**Signal recognition particle protein (ffh) in Myxococcus xanthus**

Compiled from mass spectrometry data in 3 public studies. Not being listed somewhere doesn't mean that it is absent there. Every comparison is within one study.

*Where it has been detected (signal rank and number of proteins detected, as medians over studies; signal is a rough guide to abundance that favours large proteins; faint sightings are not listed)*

• cultured cells — #750 of 4300 (3 studies, 320 to 880)

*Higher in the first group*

• exponentially growing suspension cultures of Myxococcus xanthus DK1622 in CTT medium | ddiA deletion vs wild type | 1.5-fold (n=4)
• exponentially growing suspension cultures of Myxococcus xanthus DK1622 in CTT medium | ddiA deletion vs wild type, both treated with mitomycin C for 5 h | 1.7-fold (n=4)